Title: Peptide-methionine (R)-S-oxide reductase (VIT_05s0020g02340), Vitis vinifera

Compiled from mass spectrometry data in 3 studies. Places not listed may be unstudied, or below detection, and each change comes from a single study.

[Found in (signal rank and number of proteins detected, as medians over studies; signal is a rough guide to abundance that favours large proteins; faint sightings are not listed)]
- berry skin (Vitis vinifera with Vitis labrusca): rank 250 of 820 (1 study)
- berry skin (Vitis vinifera with Vitis berlandieri with Vitis riparia): rank 580 of 1000 (1 study)
- leaf petiole: rank 1200 of 3900 (1 study)
- berry skin: rank 630 of 940 (1 study)
- leaf petiole (Vitis vinifera with Grapevine red blotch virus): rank 1500 of 4000 (1 study)
- leaf (Vitis vinifera with Grapevine red blotch virus): rank 1600 of 3000 (1 study)

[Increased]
- berry mesocarp of Niagara Rosada grapevine | post-veraison vs pre-veraison | quantified only in Post-veraison (n=3)
- berry mesocarp of Niagara Rosada grapevine | post-veraison vs veraison | 2.4x (n=3)